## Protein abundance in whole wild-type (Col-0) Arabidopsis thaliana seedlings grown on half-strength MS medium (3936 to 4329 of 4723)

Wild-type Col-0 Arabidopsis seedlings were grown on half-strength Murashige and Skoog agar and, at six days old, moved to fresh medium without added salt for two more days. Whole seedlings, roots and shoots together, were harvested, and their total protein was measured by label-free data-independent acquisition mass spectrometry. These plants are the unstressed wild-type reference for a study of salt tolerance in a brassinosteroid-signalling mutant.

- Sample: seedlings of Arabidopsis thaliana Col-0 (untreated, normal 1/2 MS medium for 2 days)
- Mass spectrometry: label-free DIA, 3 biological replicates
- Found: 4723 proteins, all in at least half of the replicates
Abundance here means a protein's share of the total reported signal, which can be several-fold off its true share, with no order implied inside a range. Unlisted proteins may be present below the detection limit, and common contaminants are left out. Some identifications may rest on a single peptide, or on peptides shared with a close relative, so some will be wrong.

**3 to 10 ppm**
Choline/ethanolaminephosphotransferase 1 (AAPT1) [O82567]; Putative calcium-transporting ATPase 11, plasma membrane-type (ACA11) [Q9M2L4]; Acyl-coenzyme A oxidase 2, peroxisomal (ACX2) [O65201]; Alpha-galactosidase 2 (AGAL2) [Q8RX86]; Protein argonaute 4 (AGO4) [Q9ZVD5]; Histidine-containing phosphotransfer protein 2 (AHP2) [Q9ZNV8]; 187-kDa microtubule-associated protein AIR9 (AIR9) [F4IIU4]; Adenine phosphoribosyltransferase 1, chloroplastic (APT1) [P31166]; Trihelix transcription factor ASIL1 (ASIL1) [Q9SYG2]; Pentatricopeptide repeat-containing protein At1g01970 (At1g01970) [Q9LPC4]; Pre-mRNA-splicing factor 18 (At1g03140) [AT1G03140]; AT1G04530.1; UBA domain-containing protein (At1g04850) [AT1G04850]; (thale cress) hypothetical protein (At1g09150) [AT1G09150]; Probable protein phosphatase 2C 5 (At1g09160) [O80492]; NAD-dependent epimerase/dehydratase domain-containing protein (At1g09490) [AT1G09490]; F3F19.21 protein (At1g13190) [AT1G13190]; At1g21080/T22I11_9 (At1g21080) [AT1G21080]; E3 ubiquitin-protein ligase RNF170 (At1g22510) [AT1G22510]; Adenylosuccinate lyase (At1g36280) [AT1G36280]; FAD/NAD(P)-binding oxidoreductase family protein (At1g55980) [AT1G55980]; RRM domain-containing protein (At1g67950) [AT1G67950]; Translation initiation factor eIF2B subunit alpha (At1g72340) [AT1G72340]; Partial AB-hydrolase lipase domain-containing protein (At1g73920) [AT1G73920]; Pathogenesis-related protein 5 (At1g75040) [P28493]; At2g03640 (At2g03640) [AT2G03640]; SIT4 phosphatase-associated family protein (At2g28360) [AT2G28360]; Putative GTP-binding protein (At2g31060) [AT2G31060].
AT2G34510.1; Uncharacterized protein At2g35450 (At2g35450) [AT2G35450]; AT2G35660.1; Uncharacterized methyltransferase At2g41040, chloroplastic (At2g41040) [Q0WPT7]; Protein transport protein Sec61 subunit beta (At2g45070) [P38389]; Small ribosomal subunit protein mS80 (rPPR6) (At3g02650) [P0C896]; AAA+ ATPase domain-containing protein (At3g03060) [AT3G03060]; Putative casein kinase (At3g03940) [AT3G03940]; 8-amino-7-oxononanoate synthase (At3g09050) [AT3G09050]; Heme-binding-like protein At3g10130, chloroplastic (At3g10130) [Q9SR77]; Glycosyltransferase (AT3G10630); (thale cress) hypothetical protein (At3g11800) [AT3G11800]; 2-C-methyl-D-erythritol 4-phosphate cytidylyltransferase (At3g13410) [AT3G13410]; Peptide N-acetyl-beta-D-glucosaminyl asparaginase amidase A N-terminal domain-containing protein (At3g14920) [AT3G14920]; Protein LURP-one-related 12 (At3g15810) [Q9LVZ8]; 2-oxoglutarate (2OG) and Fe(II)-dependent oxygenase superfamily protein (At3g19000) [AT3G19000]; Pyridoxamine 5'-phosphate oxidase family protein (At3g21140) [AT3G21140]; Elongation factor-like 1 (At3g22980) [AT3G22980]; Glycosyltransferase (At3g24040) [AT3G24040]; AT3g28220/T19D11_3 (At3g28220) [AT3G28220]; Methyltransferase (At3g28460) [AT3G28460]; SIT4 phosphatase-associated family protein (At3g45190) [AT3G45190]; Uncharacterized protein (At3g50370) [AT3G50370]; Cystathionine beta-lyase, chloroplastic (At3g57050) [P53780]; Transducin family protein / WD-40 repeat family protein (At4g04940) [AT4G04940]; Uncharacterized protein At4g06744 (At4g06744) [Q8W3M4]; Adenylyl cyclase (At4g15640) [AT4G15640]; (thale cress) hypothetical protein (At4g16710) [AT4G16710].
DNA photolyase (At4g25290) [AT4G25290]; G-protein coupled receptor (At4g36440) [AT4G36440]; Uncharacterized protein (At4g37090) [AT4G37090]; Uncharacterized protein At5g06220 (At5g06220) [AT5G06220]; Calcium load-activated calcium channel (At5g06660) [AT5G06660]; NAD(P)-binding domain-containing protein (At5g10730) [AT5G10730]; MraW methylase family protein (At5g10910) [AT5G10910]; Tudor/PWWP/MBT superfamily protein (At5g10950) [AT5G10950]; U3 small nucleolar RNA-associated protein 18 homolog (At5g14050) [Q9FMU5]; At5g16040 (At5g16040) [AT5G16040]; AT5G16280.1; At5g24260 (At5g24260) [AT5G24260]; Carboxypeptidase (At5g38060) [AT5G38060]; Probable pectate lyase 20 (At5g48900) [Q93WF1]; AT5G50580.1; Uncharacterized protein PAM68-like (At5g52780) [Q9LTD9]; Glucan endo-1,3-beta-glucosidase 6 (At5g58090) [Q93Z08]; Programmed cell death protein 2 C-terminal domain-containing protein (At5g64830) [AT5G64830]; Cell wall integrity/stress response component (At5g66090) [AT5G66090]; Beclin-1-like protein (ATG6) [Q9M367]; Defensin-like protein 195 (ATTI1) [Q42328]; Serine/threonine protein phosphatase 2A 55 kDa regulatory subunit B' delta isoform (B'DELTA) [Q9ZQY6]; Ribosome biogenesis protein BOP1 homolog (BOP1) [F4IH25]; Protein BRASSINOSTEROID INSENSITIVE 1 (BRI1) [O22476]; Protein C2-DOMAIN ABA-RELATED 10 (CAR10) [Q9ZVF1]; Cellulose synthase A catalytic subunit 2 [UDP-forming] (CESA2) [O48947]; CRM-domain containing factor CFM3B, chloroplastic (CFM3B) [F4JVH1]; Clathrin light chain 2 (CLC2) [O04209].
Probable calcium-binding protein CML26 (CML26) [Q9C9U8]; 12S seed storage protein CRD (CRD) [Q9ZWA9]; Putative cysteine-rich receptor-like protein kinase 9 (CRK9) [O65469]; Protein CROWDED NUCLEI 4 (CRWN4) [Q9FLH0]; Amine oxidase [copper-containing] gamma 2 (CuAOgamma2) [Q9M2B9]; Thioredoxin-like protein CXXS1 (CXXS1) [Q8LDI5]; Peptidyl-prolyl cis-trans isomerase CYP65 (CYP65) [Q9FJX0]; Cytochrome P450 705A5 (CYP705A5) [Q9FI39]; Cytochrome P450 71B28 (CYP71B28) [Q9SAE3]; Cytochrome P450 71B37 (CYP71B37) [Q9LIP3]; Cytochrome P450 72A11 (CYP72A11) [Q9LUC9]; Serine/threonine-protein kinase D6PKL1 (D6PKL1) [Q9SUA3]; YTH domain-containing protein ECT4 (ECT4) [A0A1P8AS03]; Serine/threonine-protein kinase EDR1 (EDR1) [Q9FPR3]; Eukaryotic translation initiation factor 4E-1 (EIF4E1) [O23252]; Pentatricopeptide repeat-containing protein At3g06430, chloroplastic (EMB2750) [Q9SQU6]; Pre-mRNA-splicing factor ATP-dependent RNA helicase DEAH1 (ESP3) [Q8VY00]; Protein ESSENTIAL FOR POTEXVIRUS ACCUMULATION 1 (EXA1) [Q9FMM3]; Protein EXORDIUM-like 1 (EXL1) [Q9C6E4]; Protein EXORDIUM (EXO) [Q9ZPE7]; Exocyst complex component EXO70B1 (EXO70B1) [Q9FGH9]; Bifunctional protein FolD 2 (FOLD2) [Q9LHH7]; Nuclear pore complex protein GP210 (GB210) [F4KHD8]; GDP-L-fucose synthase 1 (GER1) [O49213]; Indole-3-acetic acid-amido synthetase GH3.10 (GH3.10) [Q9ZNS2]; (DL)-glycerol-3-phosphatase 2 (GPP2) [Q8VZP1]; Probable glutathione peroxidase 8 (GPX8) [Q8LBU2]; Protein GRIP (GRIP) [Q8S2T0].
Protein HIGH ARSENIC CONTENT 1, mitochondrial (HAC1) [Q8RUD6]; Protein high chlorophyll fluorescent 107 (HCF107) [Q8RWG2]; Protein HHL1, chloroplastic (HHL1) [Q8LDL0]; HIPL2 protein (HIPL2) [Q94F08]; 4-hydroxyphenylpyruvate dioxygenase (HPD) [P93836]; LRR receptor-like serine/threonine-protein kinase IOS1 (IOS1) [Q9C8I6]; Inositol polyphosphate multikinase beta (IPK2b) [Q9FLT2]; Inositol-tetrakisphosphate 1-kinase 1 (ITPK1) [Q9SBA5]; Jacalin-related lectin 32 (JAL32) [O04312]; Kinesin-like protein KIN-13B (KIN13B) [Q940Y8]; Kinesin-like protein KIN-7K, chloroplastic (KIN7K) [F4J8L3]; L-type lectin-domain containing receptor kinase IV.1 (LECRK41) [O80939]; Protein LIKE EARLY STARVATION, chloroplastic (LESV) [Q5EAH9]; Armadillo repeat-containing protein LFR (LFR) [Q9LS90]; Sm-like protein LSM7 (LSM7) [Q9SI54]; DNA replication licensing factor MCM2 (MCM2) [Q9LPD9]; DNA replication licensing factor MCM5 (MCM5) [O80786]; Mediator of RNA polymerase II transcription subunit 16 (MED16) [F4JGZ1]; Methylesterase 8 (MES8) [O80475]; Mitogen-activated protein kinase 6 (MPK6) [Q39026]; Peptide methionine sulfoxide reductase A1 (MSRA1) [Q9FKF7]; DExH-box ATP-dependent RNA helicase DExH9 (MTR4) [Q9XIF2]; Neutral ceramidase 2 (NCER2) [Q304B9]; Nicotinamide adenine dinucleotide transporter 2, mitochondrial (NDT2) [Q8RWA5]; Small ribosomal subunit protein mS77 (rPPR2) (NFD5) [Q8LEZ4]; Thiohydroximate-O-sulfate sulfur/sulfate-lyase (nitrile-forming) NSP5 (NSP5) [Q93XW5]; Thioredoxin reductase 1, mitochondrial (NTR1) [Q39243]; OVARIAN TUMOR DOMAIN-containing deubiquitinating enzyme 4 (OTU4) [Q8LBZ4].
DnaJ protein P58IPK homolog (P58IPK) [Q9LYW9]; Pheophorbide a oxygenase, chloroplastic (PAO) [Q9FYC2]; Protodermal factor 1 (PDF1) [Q9S728]; Protein disulfide-isomerase 5-1 (PDIL5-1) [Q8GYD1]; Sister chromatid cohesion protein PDS5 homolog A (PDS5A) [B6EUB3]; ATP-dependent 6-phosphofructokinase 4, chloroplastic (PFK4) [Q9FKG3]; ATP-dependent 6-phosphofructokinase 6 (PFK6) [Q9M076]; Probable 6-phosphogluconolactonase 4 (PGL4) [Q9FIN1]; Inorganic phosphate transporter 2-1, chloroplastic (PHT2-1) [Q38954]; Probable pectinesterase/pectinesterase inhibitor 34 (PME34) [Q9M3B0]; Probable pectinesterase/pectinesterase inhibitor 51 (PME51) [Q9LXD9]; Probable pectate lyase 13 (PMR6) [Q93Z04]; PRA1 family protein B4 (PRA1B4) [O80915]; Periodic tryptophan protein 2 (PWP2) [Q8VYZ5]; Peroxisomal nicotinamide adenine dinucleotide carrier (PXN) [O04200]; Ras-related protein RABA2c (RABA2C) [Q96283]; Ras-related protein RABA5e (RABA5E) [P19892]; Polyadenylate-binding protein RBP47B' (RBP47B') [Q8VXZ9]; RGG repeats nuclear RNA binding protein B (RGGB) [O23593]; DEAD-box ATP-dependent RNA helicase 24 (RH24) [O22907]; tRNA ligase 1 (RNL) [Q0WL81]; Reticulon-like protein B8 (RTNLB8) [Q9SS37]; Subtilisin-like protease SBT2.6 (SBT2.6) [Q9SZV5]; Serine carboxypeptidase-like 25 (SCPL25) [Q8L9Y0]; Serine carboxypeptidase-like 51 (SCPL51) [Q67Y83]; Probable serine/threonine-protein kinase SIS8 (SIS8) [Q9C9U5]; Shewanella-like protein phosphatase 1 (SLP1) [Q8L774]; Sugar transport protein 1 (STP1) [P23586].
SWI/SNF complex subunit SWI3B (SWI3B) [Q84JG2]; Asparagine--tRNA ligase, cytoplasmic 3 (SYNC3) [Q9SSK1]; Protein TEEBE (TEB) [O22940]; Bifunctional dihydrofolate reductase-thymidylate synthase 1 (THY-1) [Q05762]; Mitochondrial import inner membrane translocase subunit TIM8 (TIM8) [Q9XGY4]; Protein TONNEAU 1b (TON1B) [Q9FQ24]; tRNA (carboxymethyluridine(34)-5-O)-methyltransferase (TRM9) [Q94A09]; Uric acid degradation bifunctional protein TTL (TTL) [Q9LVM5]; Ubiquitin C-terminal hydrolase 13 (UBP13) [Q84WU2]; Oligouridylate-binding protein 1C (UBP1C) [Q9LJH8]; Ubiquitin carboxyl-terminal hydrolase 24 (UBP24) [Q9FPS3]; UDP-glucose 4-epimerase 4 (UGE4) [Q9C7W7]; UDP-glucosyl transferase 73B2 (UGT73B2) [Q94C57]; Probable uridine nucleosidase 2 (URH2) [Q8LAC4]; Vacuolar protein sorting-associated protein 41 homolog (VPS41) [P93043]; Vacuolar protein sorting-associated protein 45 homolog (VPS45) [O49048]; WD repeat-containing protein 55 (WDR55) [O80775]; Putative E3 ubiquitin-protein ligase XBAT35 (XBAT35) [Q4FE47]; Xyloglucan endotransglucosylase/hydrolase protein 22 (XTH22) [Q38857].

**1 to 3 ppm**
Probable acyl-activating enzyme 5, peroxisomal (AAE5) [Q9FFE6]; Acetate/butyrate--CoA ligase AAE7, peroxisomal (AAE7) [Q8VZF1]; Xanthoxin dehydrogenase (ABA2) [Q9C826]; Protein ACTIVITY OF BC1 COMPLEX KINASE 7, chloroplastic (ABC1K7) [B9DGY1]; ABC transporter D family member 1 (ABCD1) [Q94FB9]; ABC transporter G family member 11 (ABCG11) [Q8RXN0]; ABC transporter G family member 34 (ABCG34) [Q7PC87]; ABC transporter G family member 37 (ABCG37) [Q9LFH0]; Putative peroxisomal acyl-coenzyme A oxidase 1.2 (ACX1.2) [Q9ZQP2]; Arabinogalactan O-methyltransferase 1 (AGM1) [Q9C7F9]; AT-hook motif nuclear-localized protein 14 (AHL14) [A1L4X7]; THO complex subunit 4C (ALY3) [Q94EH8]; Large ribosomal subunit protein uL3y (ARP2) [P22738]; Aspartate aminotransferase, cytoplasmic isozyme 2 (ASP4) [P46646]; (thale cress) hypothetical protein (At1g04780) [AT1G04780]; Uncharacterized protein (At1g14210) [AT1G14210]; S-adenosyl-L-methionine-dependent methyltransferases superfamily protein (At1g15125) [AT1G15125]; Alcohol dehydrogenase-like 1 (At1g22430) [Q9SK86]; (thale cress) hypothetical protein (At1g23440) [AT1G23440]; GDT1-like protein 4 (At1g25520) [Q9C6M1]; KH domain-containing protein (At1g33680) [AT1G33680]; AT1G34220.2; AT1G45688.1; NADH dehydrogenase [ubiquinone] 1 beta subcomplex subunit 10-A (At1g49140) [Q9M9B4]; P-loop containing nucleoside triphosphate hydrolases superfamily protein (At1g50140) [AT1G50140]; RNA-binding S4 domain-containing protein (At1g53120) [AT1G53120]; Probable serine/threonine-protein kinase At1g54610 (At1g54610) [Q9ZVM9].
AT1G60850.1; AT1G61990.1; Eukaryotic translation initiation factor 3 subunit J (At1g66070) [AT1G66070]; NAD(P)-binding Rossmann-fold superfamily protein (At1g66800) [AT1G66800]; non-specific serine/threonine protein kinase (At1g66940) [AT1G66940]; Uncharacterized protein (At1g69250) [AT1G69250]; Probable 3-hydroxyisobutyrate dehydrogenase-like 2, mitochondrial (At1g71170) [Q9C991]; (thale cress) hypothetical protein (At1g72230) [AT1G72230]; Disease resistance protein, putative (At1g72910) [AT1G72910]; Aspartic proteinase Asp1 (At1g77480) [AT1G77480]; (thale cress) hypothetical protein (At1g79390) [AT1G79390]; Zinc finger CCCH domain-containing protein 21 (At2g20280) [Q9SK74]; AT2G24420 protein (At2g24420) [AT2G24420]; Zinc finger FYVE domain protein (At2g25730) [AT2G25730]; AT2G29720.1; Uncharacterized protein At2g30720 (At2g30720) [AT2G30720]; non-specific serine/threonine protein kinase (At2g32850) [AT2G32850]; KH domain-containing protein At2g38610 (At2g38610) [Q9ZVI3]; Probable adenylate kinase 6, chloroplastic (At2g39270) [Q84JF7]; Zinc finger CCCH domain-containing protein 30 (At2g41900) [P93755]; Phosphoenolpyruvate carboxylase family protein (At2g43180) [AT2G43180]; Single-stranded nucleic acid binding R3H protein (At3g10770) [AT3G10770]; AT3G18035.1; Small ribosomal subunit protein mS35 mitochondrial conserved domain-containing protein (At3g18240) [AT3G18240]; AT3G19900 protein (At3g19900) [AT3G19900]; Amine oxidase domain-containing protein (At3g23510) [AT3G23510]; RNA recognition motif (RRM)-containing protein (At3g23900) [AT3G23900].
AT3G26780.1; Nicastrin (At3g52640/At3g52650) [Q8GUM5]; AT3G56630.1; Deoxyhypusine hydroxylase (At3g58180) [Q94JW0]; (thale cress) hypothetical protein (At3g60810) [AT3G60810]; Uncharacterized protein AT4g11860 (At4g11860) [AT4G11860]; Cytochrome b561 and DOMON domain-containing protein At4g12980 (At4g12980) [Q9SV71]; Transmembrane protein (At4g13150) [AT4G13150]; AT4G17420.1; Cytochrome-c oxidase/ electron carrier (At4g21105) [AT4G21105]; Spliceosome associated protein-like (At4g21660) [AT4G21660]; Antitermination NusB domain-containing protein (At4g26370) [AT4G26370]; AFG1-like ATPase family protein (At4g28070) [AT4G28070]; Glucan endo-1,3-beta-glucosidase 5 (At4g31140) [Q9M088]; Acetamidase/Formamidase family protein (At4g37560) [AT4G37560]; tRNA-dihydrouridine(47) synthase [NAD(P)(+)]-like (At4g38890) [Q9T0J6]; J domain-containing protein (At5g01390) [AT5G01390]; 3-oxoacyl-[acyl-carrier-protein] synthase-like protein (At5g04520) [AT5G04520]; V-SNARE coiled-coil homology domain-containing protein (At5g05570) [AT5G05570]; AT5G05960 protein (At5g05960) [AT5G05960]; AT5G06260.1; HXXXD-type acyl-transferase family protein (At5g07870) [AT5G07870]; AT5G08580.1; SWI/SNF complex component SNF12 homolog (At5g14170) [Q9FMT4]; GDSL esterase/lipase At5g14450 (At5g14450) [Q9LY84]; ADP-glucose phosphorylase (At5g18200) [Q9FK51]; Tryptophan synthase (At5g28237) [AT5G28237].
ENHANCED DISEASE RESISTANCE protein (DUF1336) (At5g35180) [AT5G35180]; At5g38020 (At5g38020) [AT5G38020]; Translation initiation factor eIF2B subunit delta (At5g38640) [AT5G38640]; Mitochondrial thiamine diphosphate carrier 2 (At5g48970) [Q9FI73]; AT5G54100.1; VOC domain-containing protein (At5g57040) [AT5G57040]; Uncharacterized protein At5g59610 (At5g59610) [AT5G59610]; (thale cress) hypothetical protein (At5g64130) [AT5G64130]; Uncharacterized protein At5g64816 (At5g64816) [Q8L8Q8]; Embryo-specific protein ATS3A (ATS3A) [Q681K2]; Serine/threonine protein phosphatase 2A 59 kDa regulatory subunit B' eta isoform (B'ETA) [Q9LU89]; Branched-chain-amino-acid aminotransferase 5, chloroplastic (BCAT5) [Q9FYA6]; Auxin transport protein BIG (BIG) [Q9SRU2]; Brefeldin A-inhibited guanine nucleotide-exchange protein 2 (BIG2) [Q9LZX8]; Ribosome biogenesis protein BRX1 homolog 2 (BRIX1-2) [Q9C928]; Mitotic checkpoint protein BUB3.1 (BUB3.1) [Q9LJN8]; Calmodulin-binding transcription activator 2 (CAMTA2) [Q6NPP4]; Serine/threonine-protein kinase 52 (CBC2) [Q9FGB1]; SNF1-related protein kinase regulatory subunit gamma-1-like (CBSCBS2) [Q9CAR3]; Carbon catabolite repressor protein 4 homolog 3 (CCR4-3) [Q9LS39]; Probable ATP-dependent DNA helicase CHR23 (CHR23) [F4K128]; Polyadenylate-binding protein-interacting protein 3 (CID3) [Q8L793]; Polyadenylate-binding protein-interacting protein 4 (CID4) [Q94AM9]; Casein kinase II subunit alpha-2 (CKA2) [Q08466]; Protein CLP1 homolog (CLPS3) [Q9SR06]; CLP protease regulatory subunit CLPX2, mitochondrial (CLPX2) [F4K7F6]; Chorismate mutase 1, chloroplastic (CM1) [P42738].
Calmodulin-like protein 12 (CML12) [P25071]; Probable calcium-binding protein CML27 (CML27) [Q9LE22]; GTP 3',8-cyclase, mitochondrial (CNX2) [Q39055]; COBRA-like protein 7 (COBL7) [Q8GZ17]; Calcium-dependent protein kinase 32 (CPK32) [Q6NLQ6]; Cysteine-rich receptor-like protein kinase 17 (CRK17) [Q8L710]; Cellulose synthase-like protein D3 (CSLD3) [Q9M9M4]; Peptidyl-prolyl cis-trans isomerase CYP18-2 (CYP18-2) [Q9SIH1]; Peptidyl-prolyl cis-trans isomerase CYP71 (CYP71) [Q8W4D0]; Cytochrome P450 71B34 (CYP71B34) [Q9LIP6]; Hexahomomethionine N-hydroxylase (CYP79F2) [Q9FUY7]; Delta(3,5)-Delta(2,4)-dienoyl-CoA isomerase, peroxisomal (DCI1) [Q9FHR8]; Protease Do-like 9 (DEGP9) [Q9FL12]; Trihelix transcription factor DF1 (DF1) [Q9C6K3]; DAR GTPase 3, chloroplastic (DGP3) [Q8H1F6]; Sphingosine-1-phosphate lyase (DPL1) [Q9C509]; Ubiquitin domain-containing protein DSK2a (DSK2A) [Q9SII9]; YTH domain-containing protein ECT1 (ECT1) [Q3MK94]; Feruloyl CoA ortho-hydroxylase 1 (F6'H1) [Q9LHN8]; Factor of DNA methylation 1 (FDM1) [Q9S9P3]; Flap endonuclease 1 (FEN1) [O65251]; Filament-like plant protein 4 (FPP4) [Q0WSY2]; Gibberellin-regulated protein 1 (GASA1) [P46689]; Guanine nucleotide-binding protein subunit beta (GB1) [P49177]; Gamma-tubulin complex component 3 (GCP3) [Q9FG37]; Indole-3-acetic acid-amido synthetase GH3.15 (GH3.15) [Q8GZ29]; Indole-3-acetic acid-amido synthetase GH3.17 (GH3.17) [Q9FZ87].
Glucosamine 6-phosphate N-acetyltransferase (GNA1) [Q9LFU9]; Alpha-hydroxynitrile lyase (HNL) [Q9LFT6]; E3 ubiquitin-protein ligase HOS1 (HOS1) [Q84JU6]; Heat shock 70 kDa protein 16 (HSP70-16) [Q9SAB1]; Probable alkaline/neutral invertase B (INVB) [Q9SW48]; Lysine-specific demethylase JMJ14 (JMJ14) [Q8GUI6]; Kinesin-like protein KIN-14B (KIN14B) [Q9FKP4]; Kinesin-like protein KIN-14J (KIN14J) [B3H6Z8]; Kinesin-like protein KIN-UA (KINUA) [Q9FZ06]; La-related protein 1C (LARP1C) [Q94K80]; Leucoanthocyanidin dioxygenase (LDOX) [Q96323]; DNA ligase 1 (LIG1) [Q42572]; Sm-like protein LSM2 (LSM2) [Q1H595]; LysM domain-containing GPI-anchored protein 1 (LYM1) [Q93ZH0]; N6-mAMP deaminase (MAPDA) [Q8LPL7]; Mediator of RNA polymerase II transcription subunit 25 (MED25) [Q7XYY2]; Elongation factor G-1, mitochondrial (MEFG1) [Q9C641]; Methylesterase 1 (MES1) [Q8S8S9]; MD-2-related lipid-recognition protein 3 (ML3) [Q9FF98]; Monooxygenase 2 (MO2) [O81816]; Molybdopterin synthase catalytic subunit (MOCS2) [O22827]; Protein MOR1 (MOR1) [Q94FN2]; Mitogen-activated protein kinase 3 (MPK3) [Q39023]; 5-methyltetrahydropteroyltriglutamate--homocysteine methyltransferase 3, chloroplastic (MS3) [Q0WNZ5]; Acyl carrier protein 1, mitochondrial (MTACP1) [P53665]; NifU-like protein 1, chloroplastic (NIFU1) [Q93W77]; Nuclear/nucleolar GTPase 2 (NUG2) [Q9C923].
OVARIAN TUMOR DOMAIN-containing deubiquitinating enzyme 5 (OTU5) [Q9LYC7]; Patellin-5 (PATL5) [Q9M0R2]; Probable serine/threonine-protein kinase PBL11 (PBL11) [P43293]; Plastid division protein PDV2 (PDV2) [Q9XII1]; Peroxidase 67 (PER67) [Q9LVL2]; Auxin efflux carrier component 3 (PIN3) [Q9S7Z8]; Small ribosomal subunit protein mL104 (rPPR9) (PNM1) [Q9FME4]; Serine/threonine-protein phosphatase PP2A-5 catalytic subunit (PP2A5) [O04951]; Pullulanase 1, chloroplastic (PU1) [Q8GTR4]; Pseudouridine-5'-phosphate glycosidase (PUMY) [Q84K35]; Ras-related protein RABA1a (RABA1A) [P28185]; Ras-related protein RABF1 (RABF1) [Q9CB01]; Polyadenylate-binding protein RBP47B (RBP47B) [Q0WW84]; RGG repeats nuclear RNA binding protein A (RGGA) [O23523]; Cytochrome b5 domain-containing protein RLF (RLF) [Q9LXD1]; Probable disease resistance RPP8-like protein 4 (RPP8L4) [Q9FJK8]; Reticulon-like protein B1 (RTNLB1) [Q9SUR3]; Probable phosphoinositide phosphatase SAC9 (SAC9) [Q7XZU0]; Zinc finger A20 and AN1 domain-containing stress-associated protein 2 (SAP2) [Q8H0X0]; Subtilisin-like protease SBT1.3 (SBT1.3) [Q9FLI4]; Serrate RNA effector molecule (SE) [Q9ZVD0]; Shikimate kinase 2, chloroplastic (SK2) [Q8GY88]; Monocopper oxidase-like protein SKS1 (SKS1) [Q8VXX5]; Cytosolic sulfotransferase 12 (SOT12) [P52839]; Serine protease SPPA, chloroplastic (SPPA) [Q9C9C0]; Serine racemase (SR) [Q2PGG3]; Serine/arginine-rich splicing factor SR34A (SR34A) [A2RVS6].
Sugar transport protein 4 (STP4) [Q39228]; SUN domain-containing protein 1 (SUN1) [Q9FF75]; Protein SLOW WALKER 2 (SWA2) [F4IDC2]; Transcription initiation factor IIB-1 (TFIIB1) [P48512]; Protein TRIGALACTOSYLDIACYLGLYCEROL 3, chloroplastic (TGD3) [Q9AT00]; THO complex subunit 5B (THO5B) [F4K4J0]; Mitochondrial import inner membrane translocase subunit TIM50 (TIM50) [Q8VYE2]; Aquaporin TIP2-3 (TIP2-3) [Q9FGL2]; Ubiquitin carboxyl-terminal hydrolase 14 (UBP14) [Q8L6Y1]; Regulator of nonsense transcripts 1 homolog (UPF1) [Q9FJR0]; S-adenosyl-L-methionine-dependent uroporphyrinogen III methyltransferase, chloroplastic (UPM1) [Q42606]; UTP:RNA uridylyltransferase 1 (URT1) [O64642]; Protein VASCULAR ASSOCIATED DEATH 1, chloroplastic (VAD1) [F4HVW5]; Myosin-1 (VIII-1) [Q9LHE9]; Inositol-phosphate phosphatase (VTC4) [Q9M8S8]; Ribosome biogenesis protein WDR12 homolog (WDR12) [Q9LF27]; WPP domain-interacting tail-anchored protein 1 (WIT1) [Q8L7E5]; Arabinosyltransferase XEG113 (XEG113) [Q8VXZ5].